7alpha-Hydroxy-3-oxo-4-cholestenoic acid

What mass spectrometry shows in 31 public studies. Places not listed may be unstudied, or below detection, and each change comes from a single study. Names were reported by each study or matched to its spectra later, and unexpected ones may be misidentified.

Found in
- blood plasma (Homo sapiens): 12 studies
- blood serum (Homo sapiens): 5 studies
- blood serum (Mus musculus): 5 studies
- cecal contents (Mus musculus): 3 studies
- blood plasma (Mus musculus): 2 studies
- colon contents (Mus musculus): 2 studies
- scalp (Homo sapiens): 1 study
- blood serum (Homo sapiens with Plasmodium falciparum): 1 study
- cerebrospinal fluid (Homo sapiens): 1 study
- clear cell renal cell carcinoma (Homo sapiens): 1 study
- cecal contents (Mus musculus with Clostridioides difficile): 1 study
- blood plasma (Mus musculus with Plasmodium chabaudi): 1 study
- cecum (Mus musculus with Escherichia coli): 1 study
- cecum (Mus musculus): 1 study
- liver (Mus musculus): 1 study
- colon mucosa (Mus musculus): 1 study
- proximal small intestine contents (Mus musculus): 1 study
- mid small intestine contents (Mus musculus): 1 study
- distal small intestine contents (Mus musculus): 1 study
- blood plasma (Rattus norvegicus): 1 study

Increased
- serum of adult male C57BL/6J mice; ozone vs air exposure, both on normal drinking water: 2.3× (n=8)
- serum of adult male C57BL/6J mice; antibiotic cocktail vs normal drinking water, both exposed to air: 1.6× (n=7)
- cecal content of cefoperazone-treated adult C57BL/6 mice; 24 h after C. difficile challenge vs before challenge: 2.3× (n=7)
- luminal contents of the distal small intestine of C57BL/6 mice; amoxicillin vs vehicle: 2.7× (n=6)
- liver of adult mice with AAV-mediated hepatocyte Cox10 deletion or floxed controls; Cox10 knockout vs Cox10 floxed control: 8.9× (n=5)
- luminal contents of the mid small intestine of C57BL/6 mice; amoxicillin vs vehicle: 2.7× (n=6)

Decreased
- serum of male C57BL/6 STAM-model mice at 7 weeks of age; STZ plus high-fat diet (STAM) vs control at 7 weeks of age: 2.5× (n=5)
- serum of male C57BL/6 STAM-model mice at 10 weeks of age; STZ plus high-fat diet (STAM) vs control at 10 weeks of age: 1.8× (n=5)

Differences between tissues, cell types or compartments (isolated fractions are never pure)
- Homo sapiens; ccRCC tumour vs adjacent normal kidney, both sampled intraoperatively in vivo: 7.6× higher (n=5)